Peptidase S9 prolyl oligopeptidase catalytic domain-containing protein (VIT_18s0001g11140), Vitis vinifera

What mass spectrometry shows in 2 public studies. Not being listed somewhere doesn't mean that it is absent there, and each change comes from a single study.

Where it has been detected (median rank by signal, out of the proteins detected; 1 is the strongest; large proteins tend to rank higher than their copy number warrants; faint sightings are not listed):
- young leaf; #430 of 2400 (1 study)
- young leaf (Vitis vinifera with Grapevine red blotch virus); #440 of 2400 (1 study)
- leaf (Vitis vinifera with Grapevine red blotch virus); #540 of 3000 (1 study)
- leaf; #590 of 2900 (1 study)
- berry mesocarp; #680 of 1400 (1 study)
- leaf petiole (Vitis vinifera with Grapevine red blotch virus); #2300 of 4000 (1 study)
- leaf petiole; #2700 of 3900 (1 study)

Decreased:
- veraison vs pre-veraison, in berry mesocarp of Niagara Rosada grapevine: 2.8-fold (n=3)
- post-veraison vs pre-veraison, in berry mesocarp of Niagara Rosada grapevine: 11-fold (n=3)
- post-veraison vs veraison, in berry mesocarp of Niagara Rosada grapevine: 3.6-fold (n=3)